== FAM134B1 bimolecular complementation pull-down from mouse C2C12 myotubes, with and without doxycycline induction ==

FAM134B (RETREG1) is an ER-phagy receptor that uses a reticulon-homology domain to bend ER membranes and an LC3-interacting region to deliver ER fragments to autophagosomes. In bimolecular complementation affinity purification, two halves of the Venus fluorescent protein are fused to partner proteins, and only when the partners associate does an intact Venus form that a GFP-trap can capture. Here mouse C2C12 myoblasts carrying FAM134B1 fused to one Venus half, with the complementary half under doxycycline control, were differentiated into myotubes by growth to confluence. Pull-downs from doxycycline-induced myotubes were compared with uninduced myotubes.

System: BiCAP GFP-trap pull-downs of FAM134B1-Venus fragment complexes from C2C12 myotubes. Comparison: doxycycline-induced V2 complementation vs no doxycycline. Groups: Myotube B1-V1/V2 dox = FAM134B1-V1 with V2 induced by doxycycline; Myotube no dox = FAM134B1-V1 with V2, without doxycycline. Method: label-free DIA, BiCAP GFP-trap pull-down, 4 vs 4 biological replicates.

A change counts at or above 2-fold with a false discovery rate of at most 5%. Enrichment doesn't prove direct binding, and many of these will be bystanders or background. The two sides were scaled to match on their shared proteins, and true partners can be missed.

Of 721 proteins compared, 139 were enriched.

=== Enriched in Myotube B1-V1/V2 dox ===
Bag2 BAG family molecular chaperone regulator 2 — 26×, 4/4 agree
Hspa2/Hspa8 Heat shock-related 70 kDa protein 2 — 9.1×, 4/4 agree
Hspa1b Heat shock 70 kDa protein 1B — 9.1×, 4/4 agree
Hdac10 Polyamine deacetylase HDAC10 — 8.9×, 4/4 agree
Hspa8 Heat shock cognate 71 kDa protein — 8.6×, 4/4 agree
Lrrc47 Leucine-rich repeat-containing protein 47 — 7.4×, 2/2 agree
Lancl1 Glutathione S-transferase LANCL1 — 6.5×, 4/4 agree
Fkbp1a Peptidyl-prolyl cis-trans isomerase FKBP1A — 5.8×, 3/3 agree
Sec62 Translocation protein SEC62 — 5.2×, 3/3 agree
Atp5f1d ATP synthase F(1) complex subunit delta, mitochondrial — 5.1×, 4/4 agree
Psma3 Proteasome subunit alpha type-3 — 5×, 4/4 agree
Tcea1 Transcription elongation factor A protein 1 — 4.8×, 2/2 agree
Dnaja1 DnaJ homolog subfamily A member 1 — 4.8×, 3/3 agree
Fabp5 Fatty acid-binding protein 5 — 4.4×, 4/4 agree
Dek Protein DEK — 4.3×, 3/3 agree
Atp5me ATP synthase F(0) complex subunit e, mitochondrial — 4.2×, 4/4 agree
Calu Calumenin — 4.2×, 2/2 agree
Psma6 Proteasome subunit alpha type-6 — 4.2×, 3/3 agree
Got1 Aspartate aminotransferase, cytoplasmic — 4.1×, 3/3 agree
Hagh Hydroxyacylglutathione hydrolase, mitochondrial — 4.1×, 4/4 agree
Arf3/Arf1 ADP-ribosylation factor 3 — 4.1×, 3/3 agree
Taok1 Serine/threonine-protein kinase TAO1 — 4×, 2/2 agree
Lbr Delta(14)-sterol reductase LBR — 4×, 3/3 agree
Glo1 Lactoylglutathione lyase — 3.9×, 2/2 agree
Dnaja2 DnaJ homolog subfamily A member 2 — 3.9×, 4/4 agree
Stbd1 Starch-binding domain-containing protein 1 — 3.9×, 2/2 agree
Vdac2 Non-selective voltage-gated ion channel VDAC2 — 3.8×, 4/4 agree
Ndufs3 NADH dehydrogenase [ubiquinone] iron-sulfur protein 3, mitochondrial — 3.8×, 2/2 agree
Atp2a1 Sarcoplasmic/endoplasmic reticulum calcium ATPase 1 — 3.7×, 4/4 agree
Prdx2 Peroxiredoxin-2 — 3.7×, 4/4 agree
Got2 Aspartate aminotransferase, mitochondrial — 3.6×, 4/4 agree
Psma2 Proteasome subunit alpha type-2 — 3.6×, 4/4 agree
Atp5pd ATP synthase peripheral stalk subunit d, mitochondrial — 3.6×, 3/3 agree
Ephx1 Epoxide hydrolase 1 — 3.6×, 2/2 agree
Atp2a3/Atp2a1 Sarcoplasmic/endoplasmic reticulum calcium ATPase 3 — 3.6×, 4/4 agree
Snrpe Small nuclear ribonucleoprotein E — 3.6×, 3/3 agree
Atp1a1 Sodium/potassium-transporting ATPase subunit alpha-1 — 3.6×, 3/3 agree
Me1 NADP-dependent malic enzyme — 3.5×, 3/3 agree
Hsd17b4 Peroxisomal multifunctional enzyme type 2 — 3.5×, 4/4 agree
Nccrp1 F-box only protein 50 — 3.5×, 3/3 agree
Cycs Cytochrome c, somatic — 3.4×, 4/4 agree
Psma5 Proteasome subunit alpha type-5 — 3.4×, 3/3 agree
Sub1 Activated RNA polymerase II transcriptional coactivator p15 — 3.3×, 3/3 agree
Gtf2i General transcription factor II-I — 3.3×, 4/4 agree
Chchd1 Small ribosomal subunit protein mS37 — 3.3×, 3/3 agree
S100a6 Protein S100-A6 — 3.2×, 4/4 agree
Col8a1 Collagen alpha-1(VIII) chain — 3.2×, 4/4 agree
Erlin2 Erlin-2 — 3.2×, 3/3 agree
Park7 Parkinson disease protein 7 homolog — 3.1×, 3/3 agree
Psma4 Proteasome subunit alpha type-4 — 3.1×, 4/4 agree
Tomm20 Mitochondrial import receptor subunit TOM20 homolog — 3.1×, 2/2 agree
Cat Catalase — 3×, 3/3 agree
Tmlhe Trimethyllysine dioxygenase, mitochondrial — 3×, 3/3 agree
Plbd1 Phospholipase B-like 1 — 3×, 4/4 agree
Bin1 Myc box-dependent-interacting protein 1 — 3×, 4/4 agree
Glipr2 Golgi-associated plant pathogenesis-related protein 1 — 3×, 4/4 agree
Pof1b Protein POF1B — 3×, 3/3 agree
Ctsb Cathepsin B — 3×, 3/3 agree
Hal Histidine ammonia-lyase — 2.9×, 4/4 agree
Hspa4 Heat shock 70 kDa protein 4 — 2.9×, 3/3 agree
Dsp Desmoplakin — 2.9×, 4/4 agree
Tpt1 Translationally-controlled tumor protein — 2.9×, 2/2 agree
Uap1l1 UDP-N-acetylhexosamine pyrophosphorylase-like protein 1 — 2.9×, 2/2 agree
Arf4/Arf5 ADP-ribosylation factor 4 — 2.9×, 4/4 agree
Rab21 Ras-related protein Rab-21 — 2.9×, 3/3 agree
Pdia5 Protein disulfide-isomerase A5 — 2.9×, 2/2 agree
Tmem43 Transmembrane protein 43 — 2.9×, 3/3 agree
Psmb1 Proteasome subunit beta type-1 — 2.9×, 3/3 agree
Atp5f1a ATP synthase F(1) complex subunit alpha, mitochondrial — 2.8×, 4/4 agree
Arhgdia Rho GDP-dissociation inhibitor 1 — 2.8×, 4/4 agree
Ssr4 Translocon-associated protein subunit delta — 2.8×, 2/2 agree
Eif3b Eukaryotic translation initiation factor 3 subunit B — 2.8×, 2/2 agree
Cyc1 Cytochrome c1, heme protein, mitochondrial — 2.8×, 4/4 agree
Slc3a2 Amino acid transporter heavy chain SLC3A2 — 2.8×, 2/2 agree
Eif5b Eukaryotic translation initiation factor 5B — 2.8×, 3/3 agree
Ctsd Cathepsin D — 2.8×, 3/3 agree
Phb2 Prohibitin-2 — 2.7×, 4/4 agree
Pkp1 Plakophilin-1 — 2.7×, 4/4 agree
Vdac1 Non-selective voltage-gated ion channel VDAC1 — 2.7×, 4/4 agree
Psmb5 Proteasome subunit beta type-5 — 2.7×, 3/3 agree
Sec22b Vesicle-trafficking protein SEC22b — 2.7×, 4/4 agree
Dlat Dihydrolipoyllysine-residue acetyltransferase component of pyruvate dehydrogenase complex, mitochondrial — 2.7×, 4/4 agree
Psmc6 26S proteasome regulatory subunit 10B — 2.7×, 3/3 agree
Tubb2b Tubulin beta-2B chain — 2.7×, 3/3 agree
Fhl1 Four and a half LIM domains protein 1 — 2.7×, 3/3 agree
Blmh Bleomycin hydrolase — 2.7×, 4/4 agree
Atp5mf ATP synthase F(0) complex subunit f, mitochondrial — 2.6×, 4/4 agree
Psma1 Proteasome subunit alpha type-1 — 2.6×, 4/4 agree
Naca Nascent polypeptide-associated complex subunit alpha, muscle-specific form — 2.6×, 4/4 agree
Puf60 Poly(U)-binding-splicing factor PUF60 — 2.6×, 4/4 agree
Psmd2 26S proteasome non-ATPase regulatory subunit 2 — 2.6×, 3/3 agree
Frg1 Protein FRG1 — 2.6×, 3/3 agree
Uqcrc2 Cytochrome b-c1 complex subunit 2, mitochondrial — 2.5×, 4/4 agree
Psmd11 26S proteasome non-ATPase regulatory subunit 11 — 2.5×, 3/3 agree
Psma7 Proteasome subunit alpha type-7 — 2.5×, 4/4 agree
Mrpl14 Large ribosomal subunit protein uL14m — 2.5×, 4/4 agree
Rpl22 Large ribosomal subunit protein eL22 — 2.5×, 4/4 agree
Sart1 U4/U6.U5 tri-snRNP-associated protein 1 — 2.4×, 2/2 agree
Psmb2 Proteasome subunit beta type-2 — 2.4×, 2/2 agree
Arglu1 Arginine and glutamate-rich protein 1 — 2.4×, 4/4 agree
Ckm Creatine kinase M-type — 2.4×, 4/4 agree
Adss1 Adenylosuccinate synthetase isozyme 1 — 2.4×, 3/3 agree
Sars1 Serine--tRNA ligase, cytoplasmic — 2.4×, 3/3 agree
Hspd1 60 kDa heat shock protein, mitochondrial — 2.4×, 4/4 agree
Uqcrh Cytochrome b-c1 complex subunit 6, mitochondrial — 2.4×, 3/3 agree
Atp5f1b ATP synthase F(1) complex catalytic subunit beta, mitochondrial — 2.3×, 4/4 agree
Micu2 Calcium uptake protein 2, mitochondrial — 2.3×, 3/3 agree
Stoml2 Stomatin-like protein 2, mitochondrial — 2.3×, 3/3 agree
Stip1 Stress-induced-phosphoprotein 1 — 2.3×, 2/2 agree
Aldoa Fructose-bisphosphate aldolase A — 2.2×, 4/4 agree
Atp2a2 Sarcoplasmic/endoplasmic reticulum calcium ATPase 2 — 2.2×, 4/4 agree
Atp5po ATP synthase peripheral stalk subunit OSCP, mitochondrial — 2.2×, 4/4 agree
Copb1 Coatomer subunit beta — 2.2×, 3/3 agree
Hk2 Hexokinase-2 — 2.2×, 3/3 agree
Mdh1 Malate dehydrogenase, cytoplasmic — 2.2×, 4/4 agree
Psmc1 26S proteasome regulatory subunit 4 — 2.2×, 3/3 agree
Ppib Peptidyl-prolyl cis-trans isomerase B — 2.2×, 4/4 agree
Eef1b Elongation factor 1-beta — 2.2×, 4/4 agree
Rpl38 Large ribosomal subunit protein eL38 — 2.2×, 4/4 agree
Sdhb Succinate dehydrogenase [ubiquinone] iron-sulfur subunit, mitochondrial — 2.1×, 4/4 agree
Gapdh Glyceraldehyde-3-phosphate dehydrogenase — 2.1×, 4/4 agree
Sdha Succinate dehydrogenase [ubiquinone] flavoprotein subunit, mitochondrial — 2.1×, 4/4 agree
Acadsb Short/branched chain specific acyl-CoA dehydrogenase, mitochondrial — 2.1×, 2/2 agree
Rpsa Small ribosomal subunit protein uS2 — 2.1×, 4/4 agree
Ube2m NEDD8-conjugating enzyme Ubc12 — 2.1×, 4/4 agree
Hk1 Hexokinase-1 — 2.1×, 3/3 agree
Sbds Ribosome maturation protein SBDS — 2.1×, 3/3 agree
Bag3 BAG family molecular chaperone regulator 3 — 2.1×, 4/4 agree
Capn1 Calpain-1 catalytic subunit — 2.1×, 3/3 agree
Esd S-formylglutathione hydrolase — 2.1×, 2/2 agree
Zyx Zyxin — 2.1×, 3/3 agree
Sdr9c7 Short-chain dehydrogenase/reductase family 9C member 7 — 2.1×, 3/3 agree
Npepps Puromycin-sensitive aminopeptidase — 2.1×, 3/3 agree
Otub1 Ubiquitin thioesterase OTUB1 — 2.1×, 3/3 agree
St13 Hsc70-interacting protein — 2×, 3/3 agree
Psmc3 26S proteasome regulatory subunit 6A — 2×, 3/3 agree
Anxa2 Annexin A2 — 2×, 4/4 agree

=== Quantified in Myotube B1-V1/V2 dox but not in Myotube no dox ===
Retreg1 Reticulophagy regulator 1 — 4/4 replicates
Cdkal1 Threonylcarbamoyladenosine tRNA methylthiotransferase — 4/4 replicates

The strongest enrichment is of Hsp70 chaperones (Bag2, Hspa8, Hspa1b), with the co-chaperones Dnaja1 and Dnaja2 also enriched, which may partly reflect chaperone handling of the overexpressed fusion proteins. Retreg1 itself is detected only in induced pull-downs, as expected for bait capture, alongside ER proteins such as Sec62, Lbr and calumenin. Several mitochondrial proteins (ATP synthase subunits, Vdac2, Ndufs3) are also enriched and may reflect co-purifying membranes rather than direct partners.